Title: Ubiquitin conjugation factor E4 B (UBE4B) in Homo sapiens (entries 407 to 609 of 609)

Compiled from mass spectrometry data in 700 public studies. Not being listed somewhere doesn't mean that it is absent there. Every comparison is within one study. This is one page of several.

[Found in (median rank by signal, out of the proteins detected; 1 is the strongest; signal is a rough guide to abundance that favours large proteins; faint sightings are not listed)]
  microglia [no. 4000 of 7200 (1 study)]
  kidney cortex [no. 3700 of 6200 (1 study)]
  MOLT-4 cells [no. 3700 of 6100 (1 study)]
  SK-N-BE(2) cells [no. 3900 of 6600 (2 studies, 2700 to 5000)]
  neurons [no. 3600 of 5800 (1 study)]
  EBC-1 cells [no. 4000 of 7100 (1 study)]
  OV231 cells [no. 4100 of 7200 (1 study)]
  cultured adipocytes [no. 3800 of 6000 (1 study)]
  kidney [no. 3900 of 6400 (1 study)]
  SEM cells [no. 4400 of 8100 (1 study)]
  germinal vesicle oocytes [no. 3800 of 6000 (1 study)]
  HMy2.C1R cells [no. 4300 of 7700 (1 study)]
  SW1990 cells [no. 4100 of 7000 (1 study)]
  CA1 region of hippocampus [no. 3600 of 5300 (1 study)]
  head and neck squamous cell carcinoma tumor [no. 4700 of 9200 (1 study)]
  peripheral blood leukemia cells [no. 3800 of 5600 (1 study)]
  OPM-2 cells [no. 4500 of 8100 (1 study)]
  adrenal gland [no. 4200 of 6900 (2 studies, 4000 to 4400)]
  skin tumor [no. 4000 of 6500 (1 study)]
  myocardium [no. 3900 of 6000 (1 study)]
  Calu-3 cells [no. 4300 of 7400 (1 study)]
  soleus muscle [no. 3900 of 5800 (1 study)]
  brain [no. 4000 of 6300 (1 study)]
  TT cells [no. 4600 of 8100 (1 study)]
  pancreas [no. 4100 of 6400 (1 study)]
  DKFZ-BT66 cells [no. 3900 of 5700 (1 study)]
  BE(2)-C cells [no. 4400 of 7400 (1 study)]
  liver metastasis [no. 4300 of 7000 (1 study)]
  Merkel cell carcinoma xenograft tumor (Homo sapiens with Mus musculus) [no. 5400 of 11000 (1 study)]
  umbilical vein endothelial cells [no. 4000 of 5900 (2 studies, 3600 to 4500)]
  liver spheroids [no. 4100 of 5900 (1 study)]
  RCC4 cells [no. 4300 of 6300 (1 study)]
  transplanted colon organoids [no. 4500 of 6700 (1 study)]
  N/TERT-1 keratinocytes [no. 4600 of 6900 (1 study)]
  LNCaP AI cells [no. 4600 of 6700 (1 study)]
  pancreatic neuroendocrine neoplasm [no. 4700 of 7000 (1 study)]
  exocrine pancreas [no. 4600 of 6700 (1 study)]
  white matter [no. 4700 of 6900 (1 study)]
  pancreatic islets [no. 4800 of 6900 (1 study)]

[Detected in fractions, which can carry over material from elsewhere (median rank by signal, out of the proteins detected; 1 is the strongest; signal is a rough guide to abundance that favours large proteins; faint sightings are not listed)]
  Huh7 cells, cytoplasm [no. 510 of 5700 (1 study)]
  fibroblasts, cytosol [no. 980 of 6100 (1 study)]
  fibroblasts, cytosol (Homo sapiens with Murine respirovirus) [no. 1000 of 5900 (1 study)]
  metastatic melanoma tissue, extracellular vesicles [no. 1400 of 6000 (1 study)]
  K562 cells, NP-40-soluble fraction [no. 1400 of 5400 (1 study)]
  naive pluripotent stem cells, chromatin [no. 1600 of 5600 (1 study)]

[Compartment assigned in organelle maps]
  cytosol [U2OS cells, HEK293 cells, SGBS preadipocytes, iNeurons, iPSC-CMs, CFBE41o- cells, A549 cells]

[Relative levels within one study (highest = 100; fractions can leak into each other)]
  HCC2157 cells 100, BT-549 cells 95, SUM185PE cells 73, MDA-MB-453 cells 64, down to HCC1937 cells 48
  liver sinusoidal endothelial cells 100, hepatic stellate cells 53, Kupffer cells 19, hepatocytes 13
  induced pluripotent stem cells 100, HT-29 cells 70, RKO cells 52
  SET-2 cells 100, HEL92.1.7 cells 82, SKM-1 cells 75, KG-1 cells 69, down to Kasumi-1 cells 38
  KYSE-270 cells 100, COR-L24 cells 41, SU.86.86 cells 28, TT cells 19
  CAL-33 cells 100, HEK293T cells 87, Jurkat cells 75, SK-N-AS cells 48
  HLF cells 100, PLC/PRF/5 cells 89, SNU-182 cells 87, Huh7 cells 85, down to HepG2 cells 44
  LPS141 cells 100, NCI-H2030 cells 95, MCF7 cells 80, A431 cells 79, down to Jurkat cells 16
  AsPC-1 cells 100, HPAC cells 91, PANC-1 cells 75, MIA PaCa-2 cells 69, down to SW1990 cells 19
  HLF cells 100, PLC/PRF/5 cells 90, SNU-182 cells 88, Huh7 cells 86, down to HepG2 cells 44
  NCI-H23 cells culture medium 100, NCI-H1975 cells culture medium 65, NCI-H1437 cells culture medium 30
  KURAMOCHI cells 100, NIH:OVCAR-3 cells 87, A2780 cells 84, JHOC-5 cells 57, down to IGROV1 cells 18
  fractions of neural stem cells: cytosol 100, whole 86, nucleus 42
  K562 cells 100, MOLM-16 cells 99, NOMO-1 cells 43
  BT-549 cells 100, MCF10A cells 4, MDA-MB-231 cells 3

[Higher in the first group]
  osteogenic induction for 14 days vs growth medium (day 0), mock control cells, in human ASC/TERT1 adipose-derived mesenchymal stem cells carrying an empty vector: 1.5× (n=3)
  osteogenic induction for 14 days vs growth medium (day 0), control shRNA cells, in human ASC/TERT1 adipose-derived mesenchymal stem cells carrying a control shRNA vector: 1.6× (n=3)
  EBV infection (28 days) vs uninfected, in primary B cells isolated from human peripheral blood and cultured: 1.4× (n=3)
  triple-negative breast tumor vs matched adjacent non-tumor tissue, in surgically resected breast tissue from patients with triple-negative breast cancer: 1.7× (n=9)
  BT-549 triple-negative breast cancer cells vs non-tumorigenic MCF-10A cells, in human BT-549 breast cancer cells vs human MCF-10A breast epithelial cells: 21× (n=9)
  SARS-CoV-2 infection (24 h) vs mock, in human Calu-3 cells: 1.4× (n=3)
  invasive carcinoma vs FOXJ1-negative epithelium, in laser-microdissected epithelial cells from human fallopian tube lesions and high-grade serous carcinoma: 1.5× (n=6)
  CSC-enriched spheroids in serum-free 3D culture vs adherent parental cells in serum-containing medium, in human HCT116 colorectal cancer cells: 4.4× (n=3)
  E326K GCase overexpression vs empty vector, in human Flp-In T-REx HEK293 cells inducibly expressing V5-FLAG-tagged GCase or empty vector: 1.3× (n=2)
  MLN4924 (2 µM, 24 h) vs DMSO, in human HEK293T cells: 1.7× (n=3)
  MLN4924 vs DMSO in complete medium, in human HEK293T cells: 1.8× (n=4)
  day 60 vs day 5 of maturation, cTnC D65A mutant, in human iPSC-derived cardiomyocytes: 2.3× (n=3)
  passage 0 vs day 17 of differentiation, in human induced pluripotent stem cells differentiated into keratinocytes in culture: 1.5× (n=5)
  hepatocellular carcinoma tumor vs adjacent non-tumor tissue, in liver tissue from patients with hepatocellular carcinoma: 3.1× (n=124)
  hepatocellular carcinoma tumor vs matched adjacent non-tumor tissue, in liver tissue of hepatocellular carcinoma patients: 3.7× (n=8)
  long-term estrogen deprivation vs parental regular medium, in human MCF7 breast cancer cells: 1.6× (n=3)
  PMA vs untreated, in human MO3.13 oligodendroglial cell line: 1.9× (n=3)
  day 10 vs day 1 of differentiation, with IGF1, in primary human myotubes differentiated in culture from skeletal muscle myoblasts in serum-free medium: 2.6× (n=4)
  TGF-beta (24 h) vs unstimulated, in human NCI-H1975 lung carcinoma cells: 3.6× (n=3)
  ONECUT2 induction with doxycycline vs uninduced, in human NCI-H510 small cell lung cancer cells with doxycycline-inducible ONECUT2: 1.6× (n=4)
  3 nM carfilzomib (16 h) vs DMSO, in human OPM2 multiple myeloma cells: 1.4× (n=3)
  STAU1 knockdown vs control, in human RD embryonal rhabdomyosarcoma cells: 1.7× (n=3)
  48 h after enzymatic dissociation vs undissociated monolayer, in human induced pluripotent stem cell-derived retinal pigment epithelium monolayers: 1.5× (n=3)
  reconditioning with whole blood vs decellularized, in tissue-engineered human veins: 1.3× (n=15)

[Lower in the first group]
  auranofin vs untreated control, in human A375 melanoma cells: 2.1× (n=3)
  CR-1-31-B (10 nM, 36 h) vs DMSO, in human A375 melanoma cells: 1.9× (n=4)
  day 43 vs day 0 of differentiation, in human cerebral organoids derived from stem cells: 1.4× (n=4)
  day 70 vs day 0 of differentiation, in human cerebral organoids derived from stem cells: 1.4× (n=4)
  day 120 vs day 0 of differentiation, in human cerebral organoids derived from stem cells: 1.4× (n=4)
  cortical organoids (IDMA medium) vs undifferentiated iPSCs, in 10-week cortical organoids differentiated from human induced pluripotent stem cells vs human induced pluripotent stem cells (UCLiOO017-A-1 line): 2.4× (n=3)
  cortical organoids (BrainPhys medium) vs undifferentiated iPSCs, in 10-week cortical organoids differentiated from human induced pluripotent stem cells vs human induced pluripotent stem cells (UCLiOO017-A-1 line): 2.5× (n=3)
  STM METTL3 inhibitor vs DMSO, in cultured human cells: 1.4× (n=4)
  AAV5 triple transfection (72 h) vs mock transfection, in human FreeStyle 293-F (HEK293) suspension cells: 1.8× (n=3)
  hypoxia (1% O2, 1 week) vs normoxia (21% O2), in human HEK293 wild-type cells: 1.6× (n=3)
  cysteine-free medium vs complete medium (24 h), in human HEK293T cells: 1.8× (n=4)
  MG132 vs DMSO in cysteine-free medium, in human HEK293T cells: 1.5× (n=4)
  narciclasine (24 h) vs DMSO, in human HMC3 microglial cells: 2.6× (n=3)
  Torin2 (24 h) vs DMSO, in human HMC3 microglial cells: 2.1× (n=3)
  induced hepatocytes vs iPSCs, both control, in induced hepatocytes differentiated from human iPSCs in culture vs human induced pluripotent stem cells: 2.2× (n=5)
  Ngn2-induced neurons (18 days) vs hiPSCs, in human hiPSC-derived Ngn2-induced neurons vs human hiPSCs: 1.7× (n=2)
  day 6 vs day 0 of neuronal differentiation, in H9 human embryonic stem cells differentiating into induced neurons by NGN2 induction: 1.4× (n=2)
  day 8 vs day 0 of neuronal differentiation, in H9 human embryonic stem cells differentiating into induced neurons by NGN2 induction: 1.4× (n=2)
  day 10 vs day 0 of neuronal differentiation, in H9 human embryonic stem cells differentiating into induced neurons by NGN2 induction: 1.4× (n=2)
  day 12 vs day 0 of neuronal differentiation, in H9 human embryonic stem cells differentiating into induced neurons by NGN2 induction: 1.3× (n=2)
  day 40 neurons vs undifferentiated iPSCs, in human iPSC-derived NGN2-induced glial-free excitatory neurons (igNeurons) differentiated from iPSCs: 3.7× (n=3)
  day 17 of differentiation vs day 0, in human induced pluripotent stem cells differentiated into keratinocytes in culture: 1.9× (n=5)
  day 7 of neuronal differentiation vs undifferentiated iPSCs, in human KOLF2.1J iPSCs differentiated into neurons in culture: 1.6× (n=5)
  day 28 of neuronal differentiation vs undifferentiated iPSCs, in human KOLF2.1J iPSCs differentiated into neurons in culture: 1.8× (n=5)
  day 4 of differentiation vs day 0 iPSCs, in human Ff-I01 iPSCs differentiated into hepatocyte-like cells in 2D culture: 1.6× (n=2)
  day 7 of differentiation vs day 0 iPSCs, in human Ff-I01 iPSCs differentiated into hepatocyte-like cells in 2D culture: 2.5× (n=3)
  day 9 of differentiation vs day 0 iPSCs, in human Ff-I01 iPSCs differentiated into hepatocyte-like cells in 2D culture: 2× (n=3)
  day 11 of differentiation vs day 0 iPSCs, in human Ff-I01 iPSCs differentiated into hepatocyte-like cells in 2D culture: 2× (n=3); this study has 3 more such comparisons
  erdafitinib-resistant vs parental, in human JMSU1 bladder cancer cells: 1.6× (n=3)
  chronic BRAF-inhibitor resistant vs parental, both DMSO-treated, in human K029A melanoma cells: 1.4× (n=3)
  PMA vs untreated, in SNORD127-inactivated cells, in human K562 cells with SNORD127 gene inactivated: 1.5× (n=3)
  tamoxifen-resistant (TAMR) vs parental, both serum-starved and unstimulated, in human MCF7 breast cancer cells: 1.5× (n=3)
  Melbourne Medium vs conventional DMEM, both in 2D culture, in human MDA-MB-231 breast cancer cells: 1.6× (n=4)
  M1 polarization (LPS + IFN-gamma) vs M2 polarization (IL-4 + IL-13), in in vitro polarized macrophages derived from blood monocytes of healthy donors: 4.9× (n=3)
  500 nM brequinar (7 days) vs DMSO, in human PaTu-8902 pancreatic cancer cells: 1.3× (n=3)
  day 8 vs day 0 of neuronal induction, 2D culture, in human ReNcell neural stem cells differentiated into neurons: 1.3× (n=2)
  day 18 vs day 0 of neuronal induction, 2D culture, in human ReNcell neural stem cells differentiated into neurons: 1.3× (n=2)
  10 µM TBBPA vs DMSO (8 days), in in vitro differentiated human SGBS adipocytes: 1.6× (n=4)
  FB23-2 (8 µM, 24 h) vs DMSO, in patient-derived SU-DIPGXIII diffuse midline glioma cells: 2.4× (n=3)
  TA shRNA knockdown vs no knockdown, both with doxycycline for 9 days, in human WaGa Merkel cell carcinoma cells: 1.5× (n=3)

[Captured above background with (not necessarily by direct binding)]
  3xFLAG-AMBRA1 pull-down vs 3xFLAG alone, both with pevonedistat, in anti-FLAG pull-downs from human BT-12 atypical teratoid rhabdoid tumor cells: quantified only in BT12 AMBRA1 inhibitor (n=5)
  PLK1-3HA pull-down vs control pull-down, in anti-HA pull-downs from human cultured cells arrested in mitosis with nocodazole and treated with BI-2536: 6.6× (n=6)
  anti-FLAG (FLAG-TCF7L1) pull-down vs IgG control, in chromatin immunoprecipitates from doxycycline-induced human H9-TCF7L1 embryonic stem cells: quantified only in FLAG-TCF7L1 (n=3)
  EV RNA-tagged pull-down vs control, 3 h co-incubation, in RNA-binding protein pull-downs from human Jurkat T cells co-incubated with EVs from RBE cells: quantified only in EV RNA 3 h (n=3)
  EV RNA-tagged pull-down vs control, 5 h co-incubation, in RNA-binding protein pull-downs from human Jurkat T cells co-incubated with EVs from RBE cells: quantified only in EV RNA 5 h (n=3)
  5' cap ssRNA vs 5' hydroxyl ssRNA, in nucleic acid affinity pull-downs from lysates of human THP-1 cells: quantified only in ssRNA-CAP (n=3)
  5' cap0 ssRNA vs 5' hydroxyl ssRNA, in nucleic acid affinity pull-downs from lysates of human THP-1 cells: quantified only in ssRNA-CAP0 (n=3)

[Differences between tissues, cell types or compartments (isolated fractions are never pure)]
  primary adipocytes vs stromal vascular fraction, in Homo sapiens: 1.8× higher (n=7)
  nucleus vs cytosol, resting cells, in Homo sapiens CD4+ T cells: 2.8× lower (n=3)
  membrane/organelle fraction vs cytosol, resting cells, in Homo sapiens CD4+ T cells: 1.8× lower (n=3)
  foreskin fibroblasts vs HS980 embryonic stem cells, in Homo sapiens: 1.3× lower (n=3)
  nuclear fraction vs cytoplasmic fraction, in Homo sapiens HEK293F cells: 3.1× lower (n=4)
  HT-29 cells vs iPSCs, in Homo sapiens: 1.4× lower (n=3)
  Huh-7 Lunet hepatoma cells vs HEK293 cells, in Homo sapiens: 4.1× higher (n=4)
  HUVECs vs iPSCs, in Homo sapiens: 2× lower (n=3)
  KURAMOCHI vs OVSAHO cells, in Homo sapiens: 2.4× higher (n=6)
  KURAMOCHI vs CAOV3 cells, in Homo sapiens: 1.8× higher (n=6)
  liver sinusoidal endothelial cells vs hepatocytes, in Homo sapiens: 7.7× higher (n=3)
  nucleus vs whole cell input, in human neural stem cells: 1.9× lower (n=4)
  nucleus vs cytosol, in human neural stem cells: 2.3× lower (n=4)
  RKO cells vs iPSCs, in Homo sapiens: 1.9× lower (n=3)

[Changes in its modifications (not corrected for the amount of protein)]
  S101 phosphorylation (O95155): 10% serum (10 min) vs untreated, in human DLD-1 cells: 2× higher (n=4)
  S101 phosphorylation (O95155): orthochromatic stage vs polychromatophilic stage, in FACS-sorted erythroid cells from in vitro differentiation of human CD34+ hematopoietic stem and progenitor cells: 2.6× higher (n=4)
  S101 phosphorylation (O95155): 10% serum (10 min) vs untreated, in human HaCaT cells: 2× higher (n=4)
  S101 phosphorylation (O95155): 10% serum (10 min) vs untreated, in human HepG2 cells: 3.1× lower (n=4)
  S101 phosphorylation (O95155): cisplatin for 24 h vs untreated, V5 control cells, in human OVCAR5 ovarian cancer cells: 2.4× higher (n=4)
  S101 phosphorylation (O95155): cisplatin for 24 h vs untreated, V5-CT45 cells, in human OVCAR5 ovarian cancer cells: 2.2× higher (n=4)
  S105 phosphorylation (O95155): HBSS starvation (1 h) vs fed DMEM, in human A549 cells: 2.5× higher (n=6)
  S105 phosphorylation (O95155): 10% serum (10 min) vs untreated, in human BT-474 cells: 1.5× lower (n=4)
  S105 phosphorylation (O95155): Salmonella infection (30 min) vs uninfected, in human HCT116 cells: 2× higher (n=3)
  S105 phosphorylation (O95155): Salmonella infection (2 h) vs uninfected, in human HCT116 cells: 1.7× higher (n=3)
  S105 phosphorylation (O95155): long-term oestrogen deprivation (LTED) vs estradiol-supplemented wild type, in human MCF7 breast cancer cells: 2.3× higher (n=3)
  S105 phosphorylation (O95155): brigatinib (2.5 µM, 1 h) vs untreated, in human OVCAR-8 ovarian cancer cells: 2.1× lower (n=3)
  S105 phosphorylation (O95155): brigatinib (2.5 µM, 24 h) vs untreated, in human OVCAR-8 ovarian cancer cells: 2.3× lower (n=3)
  S105 phosphorylation (O95155): vvDD-IL2 vaccinia virus infection vs mock, in human PANC-1 pancreatic carcinoma cells: 1.3× lower (n=4)
  S105 phosphorylation (O95155): USP7 inhibitor (2 h) vs untreated, in human retinal pigment epithelial cells: 1.7× lower (n=3)
  S105 phosphorylation (O95155): USP7 inhibitor (4 h) vs untreated, in human retinal pigment epithelial cells: 2.1× lower (n=2)
  S105 phosphorylation (O95155): okadaic acid vs untreated, in human retinal pigment epithelial cells: 1.5× lower (n=3)
  S105 phosphorylation (O95155): 2 µM rosiglitazone vs solvent control, in differentiated human SGBS adipocytes at day 12: 2.9× higher (n=4)
  S118 phosphorylation (O95155): vvDD-IL2 vaccinia virus infection vs mock, in human PANC-1 pancreatic carcinoma cells: 1.5× higher (n=4)
  S124 phosphorylation (O95155): 2 µM rosiglitazone vs solvent control, in differentiated human SGBS adipocytes at day 12: quantified only in rosiglitazone (n=4)
  S1265 phosphorylation (O95155): 10% serum (10 min) vs untreated, in human HaCaT cells: 4.3× higher (n=4)
  S1265 phosphorylation (O95155): DYRK1B-SFB overexpression (doxycycline, 36 h) vs DYRK1B control line, in human RPE1 epithelial cells: 1.8× higher (n=2)
  S1265 phosphorylation (O95155): DYRK1A(WT)-SFB overexpression vs parental, in human RPE-1 retinal pigment epithelial cells: 2.5× higher (n=4)
  S1265 phosphorylation (O95155): kinase-dead DYRK1A(K188R)-SFB vs wild-type DYRK1A-SFB overexpression, in human RPE-1 retinal pigment epithelial cells: 3× lower (n=4)
  S148 phosphorylation (O95155): additional 10% serum (10 min) vs untreated, in human SU-DHL-4 cells: 120× lower (n=4)
  S149 phosphorylation (O95155): additional 10% serum (10 min) vs untreated, in human SU-DHL-4 cells: 210× lower (n=4)
  S224 phosphorylation (O95155): okadaic acid vs untreated, in human retinal pigment epithelial cells: 1.5× higher (n=3)
  S23 phosphorylation (O95155): orthochromatic stage vs polychromatophilic stage, in FACS-sorted erythroid cells from in vitro differentiation of human CD34+ hematopoietic stem and progenitor cells: 3× higher (n=4)
  S23 and/or S31 phosphorylation (O95155): DYRK1A(WT)-SFB overexpression vs parental, in human RPE-1 retinal pigment epithelial cells: 2.4× lower (n=4)
  S23 and/or S31 phosphorylation (O95155): kinase-dead DYRK1A(K188R)-SFB vs wild-type DYRK1A-SFB overexpression, in human RPE-1 retinal pigment epithelial cells: 2.3× higher (n=4)
  S31 phosphorylation (O95155): CRP-XL (10 µg/ml, 5 min) vs resting, in washed blood platelets from healthy adult volunteers: 3.2× higher (n=5)
  S31 phosphorylation (O95155): 10% serum (10 min) vs untreated, in human BT-474 cells: 6.1× higher (n=4)
  S31 phosphorylation (O95155): 10% serum (10 min) vs untreated, in human cardiac myocytes (HCM) in culture: 8.6× higher (n=4)
  S31 phosphorylation (O95155): 10% serum (10 min) vs untreated, in human DLD-1 cells: 24× higher (n=4)
  S31 phosphorylation (O95155): orthochromatic stage vs polychromatophilic stage, in FACS-sorted erythroid cells from in vitro differentiation of human CD34+ hematopoietic stem and progenitor cells: 3.2× higher (n=4)
  S31 phosphorylation (O95155): 10% serum (10 min) vs untreated, in human HaCaT cells: 12× higher (n=4)
  S31 phosphorylation (O95155): Salmonella infection (30 min) vs uninfected, in human HCT116 cells: 4.7× higher (n=3)
  S31 phosphorylation (O95155): Salmonella infection (2 h) vs uninfected, in human HCT116 cells: 2.1× higher (n=3)
  S31 phosphorylation (O95155): Salmonella infection for 2 h vs 30 min, in human HCT116 cells: 1.9× lower (n=3)
  S31 phosphorylation (O95155): 10 µM ALGERNON (72 h) vs untreated, in human U251 glioblastoma cells: 2.9× higher (n=4)
  S383 phosphorylation (O95155): 10% serum (10 min) vs untreated, in human ML-1 cells: 3.1× higher (n=4)
  S803 phosphorylation (O95155): PIM3 overexpression vs control, in human liver cancer cells: 1.6× higher (n=3)
  S803 phosphorylation (O95155): vvDD-IL2 vaccinia virus infection vs mock, in human PANC-1 pancreatic carcinoma cells: 2× lower (n=4)
  S803 phosphorylation (O95155): 4 days vs 0 min of differentiation, in human pluripotent stem cells differentiating into cerebral organoids: 1.3× lower (n=4)
  S84 phosphorylation (O95155): CRP-XL (10 µg/ml, 5 min) vs resting, in washed blood platelets from healthy adult volunteers: 2.4× lower (n=5)
  S84 phosphorylation (O95155): 10% serum (10 min) vs untreated, in human ML-1 cells: 170× lower (n=4)
  S87 and/or S101 phosphorylation (O95155): brigatinib (2.5 µM, 24 h) vs untreated, in human OVCAR-8 ovarian cancer cells: 1.6× lower (n=3)
  S88 phosphorylation (O95155): CRP-XL (10 µg/ml, 5 min) vs resting, in washed blood platelets from healthy adult volunteers: 1.7× lower (n=5)
  S88 phosphorylation (O95155): ionizing irradiation vs untreated, RNA-Bee lysis, in human U2OS osteosarcoma cells: 2.5× higher (n=3)
  T27 phosphorylation (O95155): orthochromatic stage vs polychromatophilic stage, in FACS-sorted erythroid cells from in vitro differentiation of human CD34+ hematopoietic stem and progenitor cells: 3.3× higher (n=4)
  T27 phosphorylation (O95155): USP7 inhibitor (4 h) vs untreated, in human retinal pigment epithelial cells: 1.5× lower (n=2)
  T27 phosphorylation (O95155): 10 µM L41 (72 h) vs untreated, in human U251 glioblastoma cells: 2.6× higher (n=4)
  T27 phosphorylation (O95155): 10 µM ALGERNON (72 h) vs untreated, in human U251 glioblastoma cells: 3.7× higher (n=4)
  T30 phosphorylation (O95155): 10% serum (10 min) vs untreated, in human BT-474 cells: 26× lower (n=4)
  T30 phosphorylation (O95155): 10% serum (10 min) vs untreated, in human HaCaT cells: 6× higher (n=4)
  T61 phosphorylation (O95155): LB-100 (4 µM, 12 h) vs untreated, in human SW-480 colorectal adenocarcinoma cells: 1.8× higher (n=4)
  T64 phosphorylation (O95155): 10% serum (10 min) vs untreated, in human ML-1 cells: 4.4× lower (n=4)